Title: Oxidized phospholipids in human MDA-MB-231 breast cancer cells after 4 h of 10 µM RSL3 versus DMSO

MDA-MB-231 is a triple-negative human breast cancer cell line. RSL3 inhibits glutathione peroxidase 4 (GPX4), the enzyme that reduces phospholipid hydroperoxides in membranes, so blocking it lets lipid peroxides build up and can trigger ferroptosis, an iron-dependent form of cell death. Here cells were exposed to RSL3 or to the DMSO vehicle for 4 h. A targeted assay then measured phosphatidylethanolamine (PE), phosphatidylcholine (PC) and phosphatidylinositol (PI) species carrying an arachidonoyl (20:4) or adrenoyl (22:4) chain with one, two or three added oxygens, each value being a sum of isomers.

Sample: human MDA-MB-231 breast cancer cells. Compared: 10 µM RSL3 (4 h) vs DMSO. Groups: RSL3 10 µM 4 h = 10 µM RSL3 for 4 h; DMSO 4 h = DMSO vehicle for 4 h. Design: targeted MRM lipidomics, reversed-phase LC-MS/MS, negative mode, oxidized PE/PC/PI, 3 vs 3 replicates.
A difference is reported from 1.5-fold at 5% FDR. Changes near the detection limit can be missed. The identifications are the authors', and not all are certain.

Of 26 compounds tested, 10 were higher and 1 lower in “RSL3 10 µM 4 h” than in “DMSO 4 h”.

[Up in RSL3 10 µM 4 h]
compound	fold
PE 18:0/22:4;O2 (tentative)	10-fold
PE 16:0/20:4;O3	7.2-fold
PE 16:0/22:4;O3 (tentative)	6.8-fold
PE 18:0/22:4;O3 (tentative)	5.1-fold
PE 18:0/20:4;O3	4.7-fold
PE 18:1/20:4;O3	3.5-fold
PE 16:0/20:4;O	2.3-fold
PE 18:0/20:4;O2	2.3-fold
PE 16:0/22:4;O2 (tentative)	1.8-fold
PE 18:0/20:4;O	1.6-fold

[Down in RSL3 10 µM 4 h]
metabolite	fold
PC 16:0/20:4;O2	1.7-fold

The species that rise are all oxidized PE with an arachidonoyl or adrenoyl chain, and the largest increases are in forms with two or three added oxygens. This fits the view that PE carrying these polyunsaturated chains is the main substrate that GPX4 normally protects. Species with a 22:4 chain are tentatively assigned.